**Chlamydomonas reinhardtii ACP2 – Acyl carrier protein**

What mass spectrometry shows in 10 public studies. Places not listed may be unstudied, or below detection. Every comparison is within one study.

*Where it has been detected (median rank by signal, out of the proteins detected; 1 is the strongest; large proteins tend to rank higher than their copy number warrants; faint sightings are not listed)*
• cultured cells: no. 79 of 1900 (9 studies, middle half 53 to 200)

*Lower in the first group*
• cultures of Chlamydomonas reinhardtii low-starch strain CC-4325 sta1-1 grown in TAP medium; 0.2 M NaCl for 18 h vs time-matched control without added NaCl: 1.7-fold (n=2)

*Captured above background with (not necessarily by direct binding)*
• anti-HA pull-downs from Chlamydomonas reinhardtii cells; HA-tagged uL5 pull-down (chloramphenicol) vs untagged control pull-down: quantified only in uL5 chloramphenicol (n=3)